Catenin delta-1 (Ctnnd1), Cricetulus griseus

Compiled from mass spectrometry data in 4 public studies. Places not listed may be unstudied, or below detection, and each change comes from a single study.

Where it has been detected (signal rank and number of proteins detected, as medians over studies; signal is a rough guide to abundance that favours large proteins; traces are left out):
- CHO-K1 cells [no. 430 of 4400 (3 studies, 400 to 710)]
- CHO-K1GS cells [no. 790 of 4700 (1 study)]
- CHO cells [no. 690 of 1100 (1 study)]

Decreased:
- concentrated feed (hyperosmolality) vs control medium addition, day 6 [CHO DP-12 cells in fed-batch suspension culture, day 6]: 1.7x (n=4)